**MLIP – Muscular LMNA-interacting protein in Homo sapiens**

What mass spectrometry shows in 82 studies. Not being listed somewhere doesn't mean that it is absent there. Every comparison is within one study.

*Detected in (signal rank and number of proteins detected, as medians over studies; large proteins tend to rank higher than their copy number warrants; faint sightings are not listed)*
cardiac organoids	#410 of 5200 (2 studies, 400 to 420)
left atrial appendage	#260 of 2200 (1 study)
right atrium	#450 of 5200 (2 studies, 330 to 560)
left ventricle	#460 of 5000 (5 studies, 260 to 500)
vestibular schwannoma	#160 of 530 (1 study)
interventricular septum	#550 of 5400 (1 study)
heart left ventricle	#490 of 3100 (5 studies, 260 to 880)
left atrium	#660 of 5300 (1 study)
peripheral nerve	#200 of 450 (1 study)
OMM2.5 cells	#700 of 3400 (1 study)
iPSC-derived cardiomyocytes	#710 of 3300 (5 studies, 380 to 3400)
right atrial appendage	#880 of 3900 (1 study)
type 2 skeletal muscle fibers	#680 of 1900 (1 study)
skeletal muscle	#790 of 1900 (15 studies, middle half 640 to 1000)
right ventricle myocardium	#940 of 2600 (1 study)
muscle-tendon tissue	#1000 of 3000 (1 study)
skeletal muscle fibers	#940 of 2300 (6 studies, 420 to 1200)
heart	#1200 of 3500 (4 studies, 630 to 1300)
type 1 skeletal muscle fibers	#870 of 1900 (1 study)
soleus muscle	#1400 of 4700 (2 studies, 1400 to 1500)
motor cortex	#1300 of 3000 (1 study)
MEL202 R625G-DEG cells	#2100 of 7900 (1 study)
left ventricle myocardium	#1400 of 2700 (2 studies, 1100 to 1600)
myocardium	#1400 of 2800 (1 study)
OMM2.3 cells	#1600 of 3300 (1 study)
pancreatic islets	#2100 of 5200 (2 studies, 1600 to 2500)
cardiac microtissue	#1900 of 3300 (1 study)
stem cell-derived cardiomyocyte aggregates	#2200 of 4000 (1 study)
RD cells	#3200 of 7700 (2 studies, 2100 to 4300)
hepatocytes	#2800 of 4500 (5 studies, 1700 to 3200)
liver	#3600 of 6600 (2 studies, 3100 to 4100)
prefrontal cortex	#4100 of 8500 (1 study)
cerebral cortex	#3600 of 5600 (1 study)
brain endothelial cells	#4600 of 8500 (1 study)
lung endothelial cells	#4800 of 8500 (1 study)
kidney endothelial cells	#4800 of 8500 (1 study)
umbilical vein endothelial cells	#4100 of 6200 (2 studies, 4000 to 4200)
HUVEC	#5200 of 8900 (2 studies, 4500 to 5900)
blood outgrowth endothelial cells	#5100 of 8300 (1 study)
SK-MEL-28 cells	#6400 of 11000 (1 study)
endothelial colony forming cells	#5600 of 8300 (1 study)
liver endothelial cells	#5700 of 8400 (1 study)

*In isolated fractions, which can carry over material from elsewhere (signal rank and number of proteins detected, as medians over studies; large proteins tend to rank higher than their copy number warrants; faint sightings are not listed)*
angular gyrus, sarkosyl-insoluble fraction	#1600 of 7500 (1 study)

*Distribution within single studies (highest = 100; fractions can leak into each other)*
skin cancer cell lines 100, soft tissue cancer cell lines 44, autonomic ganglia cancer cell lines 14, bone cancer cell lines 13, down to kidney cancer cell lines 11

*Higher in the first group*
human iPSC-derived cardiomyocytes; day 60 vs day 5 of maturation, wild type: quantified only in WT day 60 flat (n=3)
human iPSC-derived cardiomyocytes; day 60 vs day 5 of maturation, cTnC D65A mutant: 47× (n=3)
immortalized human KM155C25 skeletal muscle satellite cells; differentiation day 1 (24 h) vs proliferating myoblasts (day -1): 1.3× (n=3)
immortalized human KM155C25 skeletal muscle satellite cells; differentiation day 2 (48 h) vs proliferating myoblasts (day -1): 1.5× (n=3)
immortalized human KM155C25 skeletal muscle satellite cells; differentiation day 3 (72 h) vs proliferating myoblasts (day -1): 1.8× (n=3)
immortalized human KM155C25 skeletal muscle satellite cells; differentiation day 4 (96 h) vs proliferating myoblasts (day -1): 2.1× (n=3)
human MO3.13 oligodendroglial cell line; PMA (96 h) vs untreated: 1.6× (n=3)
human MO3.13 oligodendroglial cell line; PMA vs untreated: 2.2× (n=3)
primary human myotubes differentiated in culture from skeletal muscle myoblasts in serum-free medium; IGF1 supplementation vs none, day 10 of differentiation: quantified only in +IGF1 day 10 (n=4)
primary human myotubes differentiated in culture from skeletal muscle myoblasts in serum-free medium; day 10 vs day 1 of differentiation, with IGF1: quantified only in +IGF1 day 10 (n=4)
human ReNcell neural stem cells differentiated into neurons; day 18 vs day 0 of neuronal induction, 2D culture: 2.8× (n=2)
human ReNcell neural stem cells differentiated into neurons; day 3 vs day 0 of neuronal induction, 3D culture: 1.9× (n=2)
human ReNcell neural stem cells differentiated into neurons; day 8 vs day 0 of neuronal induction, 3D culture: 2.3× (n=2)
human ReNcell neural stem cells differentiated into neurons; day 18 vs day 0 of neuronal induction, 3D culture: 4.3× (n=2)

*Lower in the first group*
human RD embryonal rhabdomyosarcoma cells; STAU1 knockdown vs control: 8.3× (n=3)
post-mortem middle temporal lobe grey matter from human donors; early-onset Alzheimer's disease vs age-matched cognitively unimpaired younger controls: 2.3× (n=11)
post-mortem middle temporal lobe grey matter from human donors; late-onset Alzheimer's disease vs age-matched cognitively unimpaired older controls: 1.7× (n=31)

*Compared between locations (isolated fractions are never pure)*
Homo sapiens; hepatic stellate cells vs hepatocytes: quantified only in Hepatocytes (n=3)
Homo sapiens; liver sinusoidal endothelial cells vs hepatocytes: quantified only in Hepatocytes (n=3)
Homo sapiens; islets vs exocrine tissue, non-pregnant: 19× higher (n=6)

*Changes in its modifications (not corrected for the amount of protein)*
S146 phosphorylation (Q5VWP3): left ventricle myocardium of adult humans; advanced heart failure vs non-failing control: 1.6× lower (n=8)
T831 phosphorylation (Q5VWP3): human HepG2 cells; 10% serum (10 min) vs untreated: 4.4× higher (n=4)